Mus musculus Lysine-specific histone demethylase 1B (Kdm1b) [Q8CIG3]

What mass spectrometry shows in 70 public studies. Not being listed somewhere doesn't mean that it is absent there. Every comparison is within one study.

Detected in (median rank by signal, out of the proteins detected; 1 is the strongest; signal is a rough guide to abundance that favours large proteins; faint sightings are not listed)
lung adenocarcinoma cells [rank 230 of 5500 (1 study)]
mini-oocytes [rank 430 of 6000 (1 study)]
late 1-cell embryo [rank 1200 of 5200 (2 studies, 930 to 1500)]
full-grown oocytes [rank 1000 of 3200 (2 studies, 730 to 1400)]
MII oocytes [rank 1400 of 5200 (2 studies, 1200 to 1700)]
MIN6 cells [rank 1900 of 8300 (1 study)]
late 2-cell embryo [rank 1600 of 5200 (2 studies, 1000 to 2100)]
somites [rank 2100 of 7800 (1 study)]
anterior presomitic mesoderm [rank 2200 of 7800 (1 study)]
MH22a cells [rank 2200 of 6300 (1 study)]
spermatogonia [rank 2400 of 5900 (2 studies, 2300 to 2400)]
primary neurons [rank 3100 of 9200 (1 study)]
Th17 cells [rank 2600 of 6000 (1 study)]
Th2 cells [rank 2900 of 7200 (1 study)]
oocytes [rank 2200 of 3700 (3 studies, 1100 to 2200)]
CGR8 cells [rank 2800 of 6000 (1 study)]
naive CD4+ T cells [rank 2400 of 4200 (2 studies, 2200 to 2700)]
embryonic stem cells [rank 3100 of 6600 (2 studies, 2400 to 3800)]
adipose tissue [rank 3300 of 6500 (1 study)]
hepatoma cells [rank 3800 of 8600 (1 study)]
ML-1 cells [rank 3600 of 7000 (1 study)]
T cells [rank 3400 of 6100 (1 study)]
activated CD4+ T cells [rank 2900 of 4400 (1 study)]
CD4+ T cells [rank 3700 of 7100 (3 studies, 3700 to 4600)]
naive CD8+ T cells [rank 2900 of 4300 (1 study)]
microglia [rank 3900 of 7200 (2 studies, 3700 to 4100)]
activated B cells [rank 4100 of 7800 (2 studies, 3500 to 4700)]
pancreas [rank 4200 of 7900 (1 study)]
Neuro-2a cells [rank 4200 of 7200 (2 studies)]
CD8+ T cells [rank 4100 of 6800 (5 studies, 3400 to 5100)]
B cells [rank 4200 of 7000 (2 studies, 4000 to 4400)]
posterior presomitic mesoderm [rank 4300 of 7400 (1 study)]
spermatocytes [rank 4400 of 7000 (1 study)]
N9 microglia [rank 4200 of 6300 (1 study)]
spinal cord macrophages [rank 4800 of 8400 (1 study)]
NSC-34 cells [rank 4300 of 6300 (1 study)]
lymph node T cells [rank 4600 of 7000 (1 study)]
testis [rank 5400 of 9600 (2 studies, 5400 to 5500)]
glomeruli [rank 5500 of 9700 (1 study)]
intestinal epithelial cells [rank 4800 of 7300 (1 study)]
retina [rank 4900 of 7300 (1 study)]
embryonic fibroblasts [rank 5000 of 7700 (3 studies, 5000 to 5100)]
blood progenitor cells [rank 5200 of 8300 (1 study)]
thymus [rank 5100 of 7900 (2 studies, 5100 to 5200)]
embryo head [rank 5100 of 7400 (1 study)]
B16-F10 cells [rank 5200 of 7400 (1 study)]

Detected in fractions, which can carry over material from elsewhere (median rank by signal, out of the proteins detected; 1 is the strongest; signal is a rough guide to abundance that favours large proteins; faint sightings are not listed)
embryonic stem cells, chromatin [rank 2300 of 7900 (1 study)]

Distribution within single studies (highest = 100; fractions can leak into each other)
late 1-cell embryo 100, MII oocytes 92, 4-cell embryo 68, 8-cell embryo 67, down to blastocyst 49
fractions of neural stem cells: nucleus 100, cytosol 12, whole 10

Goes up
Ant2 knockout vs wild type [CD8 T cells from spleen of mice]: quantified only in Ant2 knockout (n=5)
day 3 vs day 0 of reprogramming, wild-type [mouse embryonic fibroblasts and early iPSC colonies during reprogramming with Yamanaka factors]: 3.7-fold (n=3)
day 3 vs day 0 of reprogramming, CYLD-deficient [mouse embryonic fibroblasts and early iPSC colonies during reprogramming with Yamanaka factors]: 1.9-fold (n=3)
2i + LIF medium vs serum + LIF medium [46C mouse embryonic stem cells]: 1.6-fold (n=2)
4F mini-oocytes (day 21) vs in vivo fully grown oocytes [oocyte-like cells (mini-oocytes) induced in culture from mouse embryonic stem cells vs fully grown oocytes collected from ovaries of mice]: 1.8-fold (n=3)
8F mini-oocytes (day 21) vs in vivo fully grown oocytes [oocyte-like cells (mini-oocytes) induced in culture from mouse embryonic stem cells vs fully grown oocytes collected from ovaries of mice]: 1.6-fold (n=3)
Padi6 homozygous knockout vs Padi6 heterozygous [germinal vesicle oocytes of Padi6 mutant mice]: 2.2-fold (n=3)
postnatal day 5 vs day 2 [oocytes isolated from mouse ovaries]: 2.7-fold (n=6)

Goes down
Compound 27 Elovl1 inhibitor (5 days) vs vehicle [cytoplasmic fraction of bone marrow cells from INR leukemic mice co-cultured with bone marrow endothelial cells]: 1.6-fold (n=3)
leukemia with heterozygous mutant IL7R vs control pro/pre-B cells [sorted CD45-intermediate B220-intermediate IgM-negative pro- and pre-B cell precursors from bone marrow of mice]: 2-fold (n=3)
leukemia with homozygous mutant IL7R vs control pro/pre-B cells [sorted CD45-intermediate B220-intermediate IgM-negative pro- and pre-B cell precursors from bone marrow of mice]: 2.7-fold (n=3)
cycloheximide (9 h) vs untreated (9 h) [cultured early preimplantation embryos of mice]: 2-fold (n=2)
cycloheximide (12 h) vs untreated (12 h) [cultured early preimplantation embryos of mice]: 2.5-fold (n=2)
48 h of epiblast-like cell induction vs untreated [mouse embryonic stem cells (E14TG2a) differentiated towards epiblast-like cells]: 3.2-fold (n=4)
72 h of epiblast-like cell induction vs untreated [mouse embryonic stem cells (E14TG2a) differentiated towards epiblast-like cells]: 3.9-fold (n=4)
4 weeks vs 1 week of age [kidney of C57BL/6J mice]: 1.5-fold (n=10)
late 2-cell embryo vs late 1-cell embryo [mouse oocytes and preimplantation embryos]: 1.6-fold (n=3)
IgE, IL-4 and IL-33 vs untreated [cultured primary mouse mast cells]: 1.7-fold (n=4)
low arginine vs normal arginine medium, both with GCN2iB [mouse MBEC4 brain microvascular endothelial cells]: 1.5-fold (n=3)
postnatal day 21 vs day 15 [oocytes isolated from mouse ovaries]: 2.6-fold (n=6)
dietary restriction vs ad libitum feeding [small intestinal crypts of young mice]: 1.6-fold (n=4)
early pachytene vs zygotene spermatocytes [sorted male germ cells from mouse testis]: 2.7-fold (n=3)
cold (5 °C) vs thermoneutral (30 °C), 3 weeks [subcutaneous white adipose tissue of male C57BL/6J mice]: 1.7-fold (n=5)

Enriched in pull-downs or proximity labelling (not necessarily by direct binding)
biotin-labelled p300 proximity pull-down vs no-biotin control [streptavidin pull-downs from mouse embryonic stem cells expressing a p300 proximity-labelling fusion]: quantified only in Plus biotin (n=6)

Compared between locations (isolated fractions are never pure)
nucleus vs whole cell input [mouse neural stem cells]: 10-fold higher (n=4)
nucleus vs cytosol [mouse neural stem cells]: 8.3-fold higher (n=4)

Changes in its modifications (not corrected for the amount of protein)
S253 phosphorylation (Q8CIG3): 72 h of epiblast-like cell induction vs untreated [mouse embryonic stem cells (E14TG2a) differentiated towards epiblast-like cells]: quantified only in 0 min (n=4)